**Mus musculus Sodium/potassium-transporting ATPase subunit beta-1-interacting protein 2 (Nkain2)**

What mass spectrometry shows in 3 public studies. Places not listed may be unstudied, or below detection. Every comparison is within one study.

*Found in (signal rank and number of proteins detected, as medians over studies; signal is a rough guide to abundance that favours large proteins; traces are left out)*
• sciatic nerve [rank 4400 of 6800 (2 studies, 4100 to 4700)]

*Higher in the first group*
• 14-week-old vs 4-week-old females — sciatic nerve of C57BL/6J mice — 2.3× (n=3)

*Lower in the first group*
• spared nerve injury vs sham surgery, 14 days after — sciatic nerve of 4-week-old male mice — 1.9× (n=6)